**Protein composition of Atlantic salmon blood plasma (rows 1–185 of 370)**

Blood plasma was taken from the tail vein of vaccinated, seawater-adapted Atlantic salmon after 30 days on one of several diets: fishmeal, soybean meal, or either of these with inactivated Candida utilis yeast as a protein source. Soybean meal causes an enteritis of the distal intestine in salmon, and the plasma was examined for systemic signs of such intestinal responses. Samples from all diets are combined here to describe the plasma protein content as a whole.

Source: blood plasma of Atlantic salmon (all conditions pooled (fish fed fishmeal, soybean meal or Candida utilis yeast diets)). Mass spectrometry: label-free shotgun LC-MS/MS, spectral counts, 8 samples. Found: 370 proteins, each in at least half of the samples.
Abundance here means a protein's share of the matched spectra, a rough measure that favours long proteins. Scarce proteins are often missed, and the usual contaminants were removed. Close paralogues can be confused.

| rank | gene | protein name | share (%) | seen in |
| --- | --- | --- | --- | --- |
| 1 | LOC106595495 | Complement C3 | 6.1 | 8/8 |
| 2 | A0A1S3NQ06 | Apolipoprotein A-I isoform X1 | 5.9 | 8/8 |
| 3 | alb1 | Albumin 1 | 4.5 | 8/8 |
| 4 | apobb.1 | Apolipoprotein B-100 isoform X1 | 3.4 | 8/8 |
| 5 | APOA1 | Apolipoprotein A-I | 3.2 | 8/8 |
| 6 | tfa | Serotransferrin | 3.1 | 8/8 |
| 7 | LOC106569441 | Leucine-rich repeat-containing protein DDB_G0290503 isoform X1 | 2.7 | 8/8 |
| 8 | LOC106571178 | Apolipoprotein B-100 | 2.6 | 8/8 |
| 9 | LOC106578169 | Fibrinogen alpha chain | 1.9 | 8/8 |
| 10 | apoba | Apolipoprotein B-100 | 1.9 | 8/8 |
| 11 | c5 | Complement C5 isoform X1 | 1.8 | 8/8 |
| 12 | LOC106564830 | Complement C3 isoform X1 | 1.6 | 8/8 |
| 13 | fgg | Fibrinogen gamma chain | 1.4 | 8/8 |
| 14 | LOC106580921 | Alpha-2-macroglobulin | 1.4 | 8/8 |
| 15 | apoa2 | Apolipoprotein A-II | 1.3 | 8/8 |
| 16 | LOC106573398 | Complement C4 | 1.3 | 8/8 |
| 17 | LOC106608112 | Alpha-1-antitrypsin homolog | 1.1 | 8/8 |
| 18 | hpxa | Hemopexin | 1.1 | 8/8 |
| 19 | LOC106578170 | Fibrinogen beta chain | 1.1 | 8/8 |
| 20 | LOC106592053 | Venom factor isoform X1 | 1.1 | 8/8 |
| 21 | LOC100380696 | Fibronectin | 1.1 | 8/8 |
| 22 | LOC106612536 | Alpha-2-macroglobulin isoform X1 | 1 | 8/8 |
| 23 | hpxb | Hemopexin | 1 | 8/8 |
| 24 | LOC106569365 | Complement C3 | 0.98 | 8/8 |
| 25 | LOC106612540 | Alpha-2-macroglobulin isoform X1 | 0.96 | 8/8 |
| 26 | LOC106595673 | Complement factor H | 0.9 | 8/8 |
| 27 | fetub | Fetuin B | 0.84 | 8/8 |
| 28 | LOC106586139 | complement C3 | 0.78 | 8/8 |
| 29 | LOC106561958 | Prothrombin | 0.72 | 8/8 |
| 30 | cp | ferroxidase | 0.7 | 8/8 |
| 31 | ahsg2 | Alpha-2-HS-glycoprotein 2 | 0.68 | 8/8 |
| 32 | cfi | complement factor I | 0.68 | 8/8 |
| 33 | fga | Fibrinogen alpha chain isoform X1 | 0.65 | 8/8 |
| 34 | LOC106583443 | Inter-alpha-trypsin inhibitor heavy chain H3 isoform X1 | 0.64 | 8/8 |
| 35 | LOC106576198 | Inter-alpha-trypsin inhibitor heavy chain H2 | 0.63 | 8/8 |
| 36 | LOC106571394 | Plasminogen | 0.62 | 8/8 |
| 37 | LOC106563698 | C3/C5 convertase | 0.61 | 8/8 |
| 38 | c9 | Complement component C9 | 0.61 | 8/8 |
| 39 | LOC106606371 | EGF-like domain-containing protein | 0.58 | 8/8 |
| 40 | LOC106609962 | Plasma protease C1 inhibitor isoform X1 | 0.57 | 8/8 |
| 41 | LOC106605691 | Apolipoprotein A-IV-like | 0.55 | 8/8 |
| 42 | LOC106581002 | Complement C4-B | 0.55 | 8/8 |
| 43 | alb2 | Albumin 2 | 0.55 | 8/8 |
| 44 | ahsg1 | Alpha-2-HS-glycoprotein 1 | 0.53 | 8/8 |
| 45 | ANGT | Angiotensinogen | 0.49 | 8/8 |
| 46 | LOC106580937 | Alpha-2-macroglobulin | 0.48 | 8/8 |
| 47 | AFP4 | Type-4 ice-structuring protein LS-12 | 0.47 | 8/8 |
| 48 | CO6 | Complement component C6 | 0.46 | 8/8 |
| 49 | LOC106565822 | Inter-alpha-trypsin inhibitor heavy chain H3 | 0.46 | 8/8 |
| 50 | plg | Plasminogen | 0.45 | 8/8 |
| 51 | antithrombin | Antithrombin-III | 0.44 | 8/8 |
| 52 | LOC106598656 | Complement factor H-like | 0.44 | 8/8 |
| 53 | LOC106602980 | C3/C5 convertase | 0.43 | 8/8 |
| 54 | si:ch1073-280e3.1 | C3/C5 convertase | 0.43 | 8/8 |
| 55 | shbg | Sex hormone-binding globulin | 0.42 | 8/8 |
| 56 | c8b | Complement component C8 beta chain | 0.41 | 8/8 |
| 57 | cfhl5 | Complement factor H | 0.4 | 8/8 |
| 58 | hbb | Hemoglobin subunit beta | 0.39 | 8/8 |
| 59 | salarin | Cystein proteinase inhibitor protein salarin | 0.39 | 8/8 |
| 60 | LOC106570873 | Uncharacterized protein | 0.38 | 8/8 |
| 61 | f7i | Coagulation factor VIIi | 0.37 | 8/8 |
| 62 | ces3 | Carboxylic ester hydrolase | 0.37 | 8/8 |
| 63 | LOC106585643 | Beta-2-glycoprotein 1 | 0.37 | 8/8 |
| 64 | LOC106580072 | Thyroxine-binding globulin | 0.36 | 8/8 |
| 65 | LOC106605128 | Complement C3 | 0.36 | 8/8 |
| 66 | habp2 | trypsin | 0.35 | 8/8 |
| 67 | LOC106581121 | Uncharacterized protein isoform X1 | 0.34 | 8/8 |
| 68 | apoeb | Apolipoprotein Eb | 0.34 | 8/8 |
| 69 | c8a | Complement component C8 alpha chain | 0.34 | 8/8 |
| 70 | LOC106611802 | Saxitoxin and tetrodotoxin-binding protein 1 | 0.32 | 8/8 |
| 71 | LOC106573538 | Uncharacterized protein LOC106573538 | 0.3 | 8/8 |
| 72 | f5 | ferroxidase | 0.29 | 8/8 |
| 73 | LOC106605687 | Apolipoprotein A-II | 0.29 | 8/8 |
| 74 | CO7 | Complement component C7 | 0.29 | 8/8 |
| 75 | LOC106570911 | Albumin 2-like | 0.29 | 8/8 |
| 76 | LOC106580206 | Heparin cofactor 2 | 0.29 | 8/8 |
| 77 | LOC106584303 | Kininogen | 0.29 | 8/8 |
| 78 | LOC106571352 | Protein LEG1 homolog | 0.28 | 8/8 |
| 79 | LOC106602690 | Plasma protease C1 inhibitor | 0.27 | 8/8 |
| 80 | LOC100136447 | C type lectin receptor B isoform X1 | 0.26 | 8/8 |
| 81 | LOC106565161 | Inter-alpha-trypsin inhibitor heavy chain H3 isoform X1 | 0.26 | 8/8 |
| 82 | AMBP | Protein AMBP | 0.25 | 8/8 |
| 83 | LOC106584136 | Proteoglycan 4 isoform X1 | 0.24 | 8/8 |
| 84 | LOC106599563 | Serotransferrin | 0.23 | 8/8 |
| 85 | LOC106570622 | Scavenger receptor cysteine-rich type 1 protein M130 isoform X1 | 0.23 | 8/8 |
| 86 | enpp2l | Ectonucleotide pyrophosphatase/phosphodiesterase family member 2 | 0.23 | 8/8 |
| 87 | proc | Vitamin K-dependent protein C | 0.23 | 8/8 |
| 88 | LOC106612537 | Alpha-2-macroglobulin | 0.23 | 8/8 |
| 89 | LOC106607361 | Insulin-like growth factor-binding protein complex acid labile subunit | 0.22 | 8/8 |
| 90 | vwf | von Willebrand factor | 0.22 | 8/8 |
| 91 | apoc1 | Apolipoprotein C-I | 0.21 | 8/8 |
| 92 | LOC106601073 | Hemoglobin subunit beta-1 | 0.21 | 8/8 |
| 93 | tfr1a | Transferrin receptor protein 1 | 0.2 | 8/8 |
| 94 | LOC106612870 | Complement C4 | 0.19 | 8/8 |
| 95 | LOC106587569 | Glucose-6-phosphate isomerase | 0.19 | 8/8 |
| 96 | LOC106605344 | Uncharacterized protein isoform X1 | 0.19 | 8/8 |
| 97 | LOC106583976 | Integrin beta | 0.19 | 8/8 |
| 98 | serpina10b | Protein Z-dependent protease inhibitor | 0.19 | 8/8 |
| 99 | LOC106607754 | Protein LEG1 homolog | 0.19 | 8/8 |
| 100 | LOC106582765 | GDH/6PGL endoplasmic bifunctional protein | 0.19 | 8/8 |
| 101 | LOC106585699 | Thyroxine-binding globulin | 0.19 | 8/8 |
| 102 | c1r | complement subcomponent C1r | 0.18 | 8/8 |
| 103 | CRP | Pentraxin family member | 0.18 | 8/8 |
| 104 | LOC106613587 | Antithrombin-III | 0.18 | 8/8 |
| 105 | LOC101448046 | trypsin | 0.18 | 8/8 |
| 106 | HBA4 | Hemoglobin subunit alpha-4 | 0.18 | 8/8 |
| 107 | APOH | Beta-2-glycoprotein 1 | 0.18 | 8/8 |
| 108 | B5DGM7 | Fructose-bisphosphate aldolase A | 0.18 | 8/8 |
| 109 | si:ch1073-126c3.2 | Uncharacterized protein si:ch1073-126c3.2 | 0.18 | 8/8 |
| 110 | LOC106603687 | Heparin cofactor 2 | 0.17 | 8/8 |
| 111 | LOC106569366 | C3/C5 convertase | 0.17 | 8/8 |
| 112 | LOC106597909 | Mannan-binding lectin serine protease 2 | 0.17 | 8/8 |
| 113 | f9b | Coagulation factor IX | 0.17 | 8/8 |
| 114 | lum | Lumican | 0.17 | 8/8 |
| 115 | LOC106612366 | Coagulation factor IX-like | 0.17 | 8/8 |
| 116 | LOC100380781 | Zona pellucida sperm-binding protein 3 | 0.16 | 8/8 |
| 117 | ckm1 | creatine kinase | 0.16 | 8/8 |
| 118 | apoea | Apolipoprotein Ea | 0.16 | 8/8 |
| 119 | LOC106577229 | Catechol O-methyltransferase domain-containing protein 1-like | 0.16 | 8/8 |
| 120 | LOC106612146 | C4b-binding protein alpha chain-like isoform X1 | 0.16 | 8/8 |
| 121 | MBL2 | Mannose-binding protein C | 0.15 | 8/8 |
| 122 | LOC100136563 | Protein AMBP | 0.15 | 8/8 |
| 123 | LOC100136478 | Alpha-amylase | 0.15 | 8/8 |
| 124 | LOC106604583 | Leukocyte cell-derived chemotaxin-2 isoform X1 | 0.15 | 8/8 |
| 125 | thbs4a | Thrombospondin-4a | 0.14 | 8/8 |
| 126 | LOC106582936 | Inter-alpha-trypsin inhibitor heavy chain H3 | 0.14 | 8/8 |
| 127 | LOC123743801 | Heavy metal-binding protein HIP isoform X1 | 0.14 | 8/8 |
| 128 | ssl-2 | Serum lectin isoform 1 precursor isoform X1 | 0.14 | 8/8 |
| 129 | LOC106569632 | Apolipoprotein A-IV | 0.14 | 8/8 |
| 130 | LOC106570600 | Biotinidase | 0.14 | 8/8 |
| 131 | LOC106581031 | Vitronectin | 0.14 | 8/8 |
| 132 | LOC106584316 | Sulfhydryl oxidase | 0.14 | 8/8 |
| 133 | LOC106577505 | Apolipoprotein A-IV | 0.13 | 8/8 |
| 134 | f10 | coagulation factor Xa | 0.13 | 8/8 |
| 135 | zgc:153913 | Carboxypeptidase N subunit 2 | 0.13 | 8/8 |
| 136 | FBLN1 | Fibulin-1 | 0.13 | 8/8 |
| 137 | LOC106608489 | L-rhamnose-binding lectin CSL1 isoform X1 | 0.13 | 8/8 |
| 138 | LOC106566833 | Properdin | 0.13 | 8/8 |
| 139 | LOC106587117 | Prothrombin | 0.13 | 8/8 |
| 140 | adamts13 | A disintegrin and metalloproteinase with thrombospondin motifs 13 | 0.12 | 8/8 |
| 141 | LOC106601078 | Hemoglobin subunit alpha-like | 0.12 | 8/8 |
| 142 | lcat | Phosphatidylcholine-sterol acyltransferase | 0.12 | 8/8 |
| 143 | LOC106583351 | Triosephosphate isomerase | 0.12 | 8/8 |
| 144 | LOC106590856 | Fibrinogen beta chain | 0.12 | 8/8 |
| 145 | LOC106609267 | Inter-alpha-trypsin inhibitor heavy chain H2 | 0.12 | 8/8 |
| 146 | LOC106588402 | Major histocompatibility complex class I-related gene protein isoform X1 | 0.11 | 7/8 |
| 147 | LOC106602776 | NAD(P)(+)--arginine ADP-ribosyltransferase | 0.11 | 8/8 |
| 148 | LOC106582772 | Hepatocyte growth factor-like protein | 0.11 | 8/8 |
| 149 | fel | Fish-egg lectin isoform X1 | 0.11 | 8/8 |
| 150 | hba | Hemoglobin subunit alpha | 0.11 | 8/8 |
| 151 | LOC106583677 | Phospholipid transfer protein-like | 0.11 | 8/8 |
| 152 | LOC106605689 | Apolipoprotein Eb | 0.11 | 8/8 |
| 153 | LOC106574654 | Vitamin K-dependent protein Z | 0.11 | 8/8 |
| 154 | LOC106601675 | LOW QUALITY PROTEIN: uncharacterized protein | 0.1 | 8/8 |
| 155 | LOC106564884 | Beta-2-glycoprotein 1 | 0.1 | 8/8 |
| 156 | LOC106571173 | Leucine-rich alpha-2-glycoprotein isoform X1 | 0.1 | 8/8 |
| 157 | LOC106605686 | Apolipoprotein C-II | 0.099 | 8/8 |
| 158 | LOC106564993 | N-acetylmuramoyl-L-alanine amidase | 0.096 | 8/8 |
| 159 | LOC106562416 | 72 kDa type IV collagenase | 0.096 | 8/8 |
| 160 | LOC106564005 | Actin, cytoplasmic 1-like | 0.096 | 8/8 |
| 161 | LOC106590529 | Lipocalin | 0.095 | 8/8 |
| 162 | LOC106598822 | Haptoglobin-like | 0.092 | 8/8 |
| 163 | LOC106581172 | Alpha-2-antiplasmin isoform X1 | 0.09 | 8/8 |
| 164 | LOC106577007 | Multiple inositol polyphosphate phosphatase 1 | 0.089 | 8/8 |
| 165 | F13A | protein-glutamine gamma-glutamyltransferase | 0.089 | 8/8 |
| 166 | nme1 | Nucleoside diphosphate kinase | 0.089 | 8/8 |
| 167 | MDHC | Malate dehydrogenase | 0.086 | 8/8 |
| 168 | LOC106593628 | Fibronectin | 0.086 | 8/8 |
| 169 | LOC106568124 | Complement C1q-like protein 2 | 0.086 | 8/8 |
| 170 | LOC106564885 | Beta-2-glycoprotein 1 | 0.085 | 8/8 |
| 171 | LOC100136583 | Pentraxin family member | 0.083 | 8/8 |
| 172 | LOC106590962 | Ladderlectin | 0.083 | 7/8 |
| 173 | c1qc | Complement C1q subcomponent subunit C | 0.082 | 8/8 |
| 174 | LXN | Latexin | 0.08 | 8/8 |
| 175 | LOC106560552 | Coagulation factor XIII B chain isoform X1 | 0.08 | 8/8 |
| 176 | LOC106573520 | Zona pellucida sperm-binding protein 4 | 0.079 | 8/8 |
| 177 | LOC106560849 | Cholesteryl ester transfer protein | 0.078 | 8/8 |
| 178 | si:ch211-183d21.1 | Uncharacterized protein si:ch211-183d21.1 | 0.077 | 8/8 |
| 179 | A0A1S3RYY8 | Apolipoprotein C-I isoform X1 | 0.075 | 8/8 |
| 180 | Sasa-ZBA | MHC class I antigen | 0.074 | 8/8 |
| 181 | ENO3 | Beta-enolase | 0.074 | 8/8 |
| 182 | LOC106572045 | Properdin-like | 0.072 | 8/8 |
| 183 | LOC123727253 | Cerebellin-2 | 0.072 | 8/8 |
| 184 | postna | Periostin isoform X1 | 0.071 | 8/8 |
| 185 | pk | Pyruvate kinase | 0.071 | 8/8 |

Complement C3, apolipoprotein A-I, albumin, apolipoprotein B-100 and serotransferrin lead the list, followed by fibrinogen chains, alpha-2-macroglobulins, hemopexin and further complement components, the expected make-up of vertebrate plasma. Several proteins appear as two or more paralogs, such as albumin 1 and 2 and hemopexin a and b, reflecting the whole-genome duplication in salmonids. Type-4 ice-structuring protein, an apolipoprotein-like plasma protein of fish, is also among the more abundant entries.